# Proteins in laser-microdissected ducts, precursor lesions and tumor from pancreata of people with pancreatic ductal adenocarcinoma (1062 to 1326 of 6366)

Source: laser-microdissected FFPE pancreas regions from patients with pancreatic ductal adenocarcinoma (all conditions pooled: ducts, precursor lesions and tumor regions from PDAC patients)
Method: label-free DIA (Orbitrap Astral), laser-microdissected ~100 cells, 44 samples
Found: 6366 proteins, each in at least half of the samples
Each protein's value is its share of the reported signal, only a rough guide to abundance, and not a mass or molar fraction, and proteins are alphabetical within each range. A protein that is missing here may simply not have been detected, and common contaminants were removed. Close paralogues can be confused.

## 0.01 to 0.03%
ACAT2 (Acetyl-CoA acetyltransferase, cytosolic); ACIN1 (Apoptotic chromatin condensation inducer in the nucleus); ADAM10 (Disintegrin and metalloproteinase domain-containing protein 10); ADAR (Double-stranded RNA-specific adenosine deaminase); ADD3 (Gamma-adducin); ADH1B (All-trans-retinol dehydrogenase [NAD(+)] ADH1B); ADSS2 (Adenylosuccinate synthetase isozyme 2); AHCYL2 (Adenosylhomocysteinase 3); AIFM1 (Apoptosis-inducing factor 1, mitochondrial); AIP (AH receptor-interacting protein); AK4 (Adenylate kinase 4, mitochondrial); AKR1B10 (Aldo-keto reductase family 1 member B10); ALDH6A1 (Methylmalonate-semialdehyde/malonate-semialdehyde dehydrogenase [acylating], mitochondrial); AP1B1 (AP-1 complex subunit beta-1); AP1M2 (AP-1 complex subunit mu-2); ARFGAP2 (ADP-ribosylation factor GTPase-activating protein 2); ARGLU1 (Arginine and glutamate-rich protein 1); ARL3 (ADP-ribosylation factor-like protein 3); ARL8A (ADP-ribosylation factor-like protein 8A); ARPC5L (Actin-related protein 2/3 complex subunit 5-like protein); ATL3 (Atlastin-3); ATP5PF (ATP synthase peripheral stalk subunit F6, mitochondrial); AZGP1 (Zinc-alpha-2-glycoprotein); B2M (Beta-2-microglobulin); BDH2 (Dehydrogenase/reductase SDR family member 6); BLMH (Bleomycin hydrolase); BOLA2 (BolA-like protein 2); BPIFA1 (BPI fold-containing family A member 1); BTF3 (Transcription factor BTF3); C1QA (Complement C1q subcomponent subunit A).
C4A (Complement C4-A); CACYBP (Calcyclin-binding protein); CCAR1 (Cell division cycle and apoptosis regulator protein 1); CD44 (CD44 antigen); CDC42BPA (Serine/threonine-protein kinase MRCK alpha); CDK5RAP3 (CDK5 regulatory subunit-associated protein 3); CFB (Complement factor B); CHMP2A (Charged multivesicular body protein 2a); CHMP4B (Charged multivesicular body protein 4b); CLINT1 (Clathrin interactor 1); CLTB (Clathrin light chain B); COPG2 (Coatomer subunit gamma-2); COPZ1 (Coatomer subunit zeta-1); COTL1 (Coactosin-like protein); COX6B1 (Cytochrome c oxidase subunit 6B1); CP (Ceruloplasmin); CPNE1 (Copine-1); CPSF6 (Cleavage and polyadenylation specificity factor subunit 6); CPSF7 (Cleavage and polyadenylation specificity factor subunit 7); CPT1A (Carnitine O-palmitoyltransferase 1, liver isoform); CRK (Adapter molecule crk); CTHRC1 (Collagen triple helix repeat-containing protein 1); CTSC (Dipeptidyl peptidase 1); CYB5B (Cytochrome b5 type B); CYB5R1 (NADH-cytochrome b5 reductase 1); DBI (Acyl-CoA-binding protein); DCN (Decorin); DCPS (m7GpppX diphosphatase); DCXR (L-xylulose reductase); DDAH2 (Putative hydrolase DDAH2).
DDX21 (Nucleolar RNA helicase 2); DLAT (Dihydrolipoyllysine-residue acetyltransferase component of pyruvate dehydrogenase complex, mitochondrial); DNAJB1 (DnaJ homolog subfamily B member 1); DNAJC3 (DnaJ homolog subfamily C member 3); DNPEP (Aspartyl aminopeptidase); DPY30 (Protein dpy-30 homolog); DTYMK (Thymidylate kinase); DYNC1I2 (Cytoplasmic dynein 1 intermediate chain 2); ECHDC1 (Ethylmalonyl-CoA decarboxylase); EHD4 (EH domain-containing protein 4); EIF2S2 (Eukaryotic translation initiation factor 2 subunit 2); EIF3F (Eukaryotic translation initiation factor 3 subunit F); EIF3G (Eukaryotic translation initiation factor 3 subunit G); EIF3L (Eukaryotic translation initiation factor 3 subunit L); EMC1 (ER membrane protein complex subunit 1); EML2 (Echinoderm microtubule-associated protein-like 2); EML4 (Echinoderm microtubule-associated protein-like 4); ENSA (Alpha-endosulfine); EPS8L2 (Epidermal growth factor receptor kinase substrate 8-like protein 2); ESYT2 (Extended synaptotagmin-2); ETF1 (Eukaryotic peptide chain release factor subunit 1); F13A1 (Coagulation factor XIII A chain); FABP4 (Fatty acid-binding protein, adipocyte); FAF2 (FAS-associated factor 2); FAM98B (Protein FAM98B); FKBP5 (Peptidyl-prolyl cis-trans isomerase FKBP5); GALNT2 (Polypeptide N-acetylgalactosaminyltransferase 2); GBP2 (Guanylate-binding protein 2); GC (Vitamin D-binding protein); GCN1 (Stalled ribosome sensor GCN1).
GNG5 (Guanine nucleotide-binding protein G(I)/G(S)/G(O) subunit gamma-5); GOLM2 (Protein GOLM2); GRB2 (Growth factor receptor-bound protein 2); GTF2I (General transcription factor II-I); H6PD (GDH/6PGL endoplasmic bifunctional protein); HACD3 (Very-long-chain (3R)-3-hydroxyacyl-CoA dehydratase 3); HADH (Hydroxyacyl-coenzyme A dehydrogenase, mitochondrial); HDHD3 (Haloacid dehalogenase-like hydrolase domain-containing protein 3); HIBADH (3-hydroxyisobutyrate dehydrogenase, mitochondrial); HKDC1 (Hexokinase HKDC1); HLA-DRB1 (HLA class II histocompatibility antigen, DRB1 beta chain); HMGA2 (High mobility group protein HMGI-C); HMGB2 (High mobility group protein B2); HNRNPCL3/HNRNPCL1/HNRNPCL4 (Heterogeneous nuclear ribonucleoprotein C-like 3); HSD17B12 (Very-long-chain 3-oxoacyl-CoA reductase); HSPA4 (Heat shock 70 kDa protein 4); IARS2 (Isoleucine--tRNA ligase, mitochondrial); IDH3A (Isocitrate dehydrogenase [NAD] subunit alpha, mitochondrial); IFI16 (Gamma-interferon-inducible protein 16); IGKV2D-24/IGKV2-24 (Probable non-functional immunoglobulin kappa variable 2D-24); IST1 (IST1 homolog); ITGAV (Integrin alpha-V); KARS1 (Lysine--tRNA ligase); KCTD12 (BTB/POZ domain-containing protein KCTD12); KTN1 (Kinectin); LAMB1 (Laminin subunit beta-1); LAMB2 (Laminin subunit beta-2); LARS1 (Leucine--tRNA ligase, cytoplasmic); LGALS2 (Galectin-2); LIN7C (Protein lin-7 homolog C).
LONP1 (Lon protease homolog, mitochondrial); LSM2 (U6 snRNA-associated Sm-like protein LSm2); LSM6 (U6 snRNA-associated Sm-like protein LSm6); LSS (Lanosterol synthase); LTBP2 (Latent-transforming growth factor beta-binding protein 2); LUC7L2 (Putative RNA-binding protein Luc7-like 2); MAGED2 (Melanoma-associated antigen D2); MAP1B (Microtubule-associated protein 1B); MAPK13 (Mitogen-activated protein kinase 13); MAPK3 (Mitogen-activated protein kinase 3); MAVS (Mitochondrial antiviral-signaling protein); MCU (Calcium uniporter protein, mitochondrial); MTAP (S-methyl-5'-thioadenosine phosphorylase); MX1 (Interferon-induced GTP-binding protein Mx1); MYH10 (Myosin-10); MYL1 (Myosin light chain 1/3, skeletal muscle isoform); MYL9 (Myosin regulatory light polypeptide 9); MYO1D (Unconventional myosin-Id); NARS1 (Asparagine--tRNA ligase, cytoplasmic); NCEH1 (Neutral cholesterol ester hydrolase 1); NCLN (BOS complex subunit NCLN); NDUFA6 (NADH dehydrogenase [ubiquinone] 1 alpha subcomplex subunit 6); NDUFA9 (NADH dehydrogenase [ubiquinone] 1 alpha subcomplex subunit 9, mitochondrial); NDUFB10 (NADH dehydrogenase [ubiquinone] 1 beta subcomplex subunit 10); NDUFB11 (NADH dehydrogenase [ubiquinone] 1 beta subcomplex subunit 11, mitochondrial); NDUFB4 (NADH dehydrogenase [ubiquinone] 1 beta subcomplex subunit 4); NDUFB9 (NADH dehydrogenase [ubiquinone] 1 beta subcomplex subunit 9); NDUFS3 (NADH dehydrogenase [ubiquinone] iron-sulfur protein 3, mitochondrial); NIPSNAP3A (Protein NipSnap homolog 3A); NIT1 (Deaminated glutathione amidase).
NSFL1C (NSFL1 cofactor p47); NUDC (Nuclear migration protein nudC); NUP205 (Nuclear pore complex protein Nup205); NUTF2 (Nuclear transport factor 2); OLA1 (Obg-like ATPase 1); OSTF1 (Osteoclast-stimulating factor 1); PACS1 (Phosphofurin acidic cluster sorting protein 1); PACSIN2 (Protein kinase C and casein kinase substrate in neurons protein 2); PAFAH1B1 (Platelet-activating factor acetylhydrolase IB subunit beta); PAPSS1 (Bifunctional 3'-phosphoadenosine 5'-phosphosulfate synthase 1); PDCD10 (Programmed cell death protein 10); PDCD5 (Programmed cell death protein 5); PDHB (Pyruvate dehydrogenase E1 component subunit beta, mitochondrial); PDLIM4 (PDZ and LIM domain protein 4); PGM3 (Phosphoacetylglucosamine mutase); PHGDH (D-3-phosphoglycerate dehydrogenase); PI4KA (Phosphatidylinositol 4-kinase alpha); PLP2 (Proteolipid protein 2); PMVK (Phosphomevalonate kinase); PPA2 (Inorganic pyrophosphatase 2, mitochondrial); PPM1G (Protein phosphatase 1G); PPP3CA (Protein phosphatase 3 catalytic subunit alpha); PRKAR2A (cAMP-dependent protein kinase type II-alpha regulatory subunit); PSMB3 (Proteasome subunit beta type-3); PSMB7 (Proteasome subunit beta type-7); PSMD14 (26S proteasome non-ATPase regulatory subunit 14); PSMD3 (26S proteasome non-ATPase regulatory subunit 3); PSMD5 (26S proteasome non-ATPase regulatory subunit 5); PSMD7 (26S proteasome non-ATPase regulatory subunit 7); PSMD8 (26S proteasome non-ATPase regulatory subunit 8).
PTBP3 (Polypyrimidine tract-binding protein 3); RAB27A (Ras-related protein Rab-27A); RAB27B (Ras-related protein Rab-27B); RAB33B (Ras-related protein Rab-33B); RAB3D (Ras-related protein Rab-3D); RAB5B (Ras-related protein Rab-5B); RABL3 (Rab-like protein 3); RALA (Ras-related protein Ral-A); RBM25 (RNA-binding protein 25); RCN3 (Reticulocalbin-3); REG1A (Lithostathine-1-alpha); RER1 (Protein RER1); RO60 (RNA-binding protein RO60); RPA1 (Replication protein A 70 kDa DNA-binding subunit); RPRD1B (Regulation of nuclear pre-mRNA domain-containing protein 1B); RPS17 (Small ribosomal subunit protein eS17); RPS21 (Small ribosomal subunit protein eS21); RPS27L (Ribosomal protein eS27-like); RRAS (Ras-related protein R-Ras); RSL1D1 (Ribosomal L1 domain-containing protein 1); SAMHD1 (Deoxynucleoside triphosphate triphosphohydrolase SAMHD1); SAR1B (Small COPII coat GTPase SAR1B); SARS1 (Serine--tRNA ligase, cytoplasmic); SARS2 (Serine--tRNA ligase, mitochondrial); SART3 (Spliceosome associated factor 3, U4/U6 recycling protein); SBDS (Ribosome maturation protein SBDS); SCCPDH (Saccharopine dehydrogenase-like oxidoreductase); SCO1 (Protein SCO1 homolog, mitochondrial); SCP2 (Sterol carrier protein 2); SCRIB (Protein scribble homolog).
SDC1 (Syndecan-1); SEC11A (Signal peptidase complex catalytic subunit SEC11A); SEC24C (Protein transport protein Sec24C); SERPINC1 (Antithrombin-III); SERPINF1 (Pigment epithelium-derived factor); SF3B6 (Splicing factor 3B subunit 6); SFXN1 (Sideroflexin-1); SH3BGRL (Adapter SH3BGRL); SH3GL1 (Endophilin-A2); SLC25A11 (Mitochondrial 2-oxoglutarate/malate carrier protein); SLC25A13 (Electrogenic aspartate/glutamate antiporter SLC25A13, mitochondrial); SLC2A1 (Solute carrier family 2, facilitated glucose transporter member 1); SMC1A (Structural maintenance of chromosomes protein 1A); SMC3 (Structural maintenance of chromosomes protein 3); SNRPA1 (U2 small nuclear ribonucleoprotein A'); SNX12 (Sorting nexin-12); SNX2 (Sorting nexin-2); SON (Protein SON); SPCS3 (Signal peptidase complex subunit 3); SPR (Sepiapterin reductase); SRC (Proto-oncogene tyrosine-protein kinase Src); SRPRB (Signal recognition particle receptor subunit beta); SRSF4 (Serine/arginine-rich splicing factor 4); STAT3 (Signal transducer and activator of transcription 3); STX12 (Syntaxin-12); SULT1A1 (Sulfotransferase 1A1); SUPT16H (FACT complex subunit SPT16); TBCB (Tubulin-folding cofactor B); TECPR2 (Tectonin beta-propeller repeat-containing protein 2); THADA (tRNA (32-2'-O)-methyltransferase regulator THADA).
THEM6 (Protein THEM6); TM9SF3 (Transmembrane 9 superfamily member 3); TMED5 (Transmembrane emp24 domain-containing protein 5); TMED7 (Transmembrane emp24 domain-containing protein 7); TMEM33 (Transmembrane protein 33); TMSB4X (Thymosin beta-4); TOLLIP (Toll-interacting protein); TOP2B (DNA topoisomerase 2-beta); TOR1AIP1 (Torsin-1A-interacting protein 1); TRAPPC3 (Trafficking protein particle complex subunit 3); TSN (Translin); TSTD1 (Thiosulfate:glutathione sulfurtransferase); TUT7 (Terminal uridylyltransferase 7); TXNL1 (Thioredoxin-like protein 1); TYMP (Thymidine phosphorylase); UBA2 (SUMO-activating enzyme subunit 2); UBE2D3 (Ubiquitin-conjugating enzyme E2 D3); UBQLN1 (Ubiquilin-1); UFC1 (Ubiquitin-fold modifier-conjugating enzyme 1); UPF1 (Regulator of nonsense transcripts 1); UQCRC2 (Cytochrome b-c1 complex subunit 2, mitochondrial); VAPA (Vesicle-associated membrane protein-associated protein A); VAPB (Vesicle-associated membrane protein-associated protein B/C); YKT6 (Synaptobrevin homolog YKT6); ZC3HAV1 (Zinc finger CCCH-type antiviral protein 1).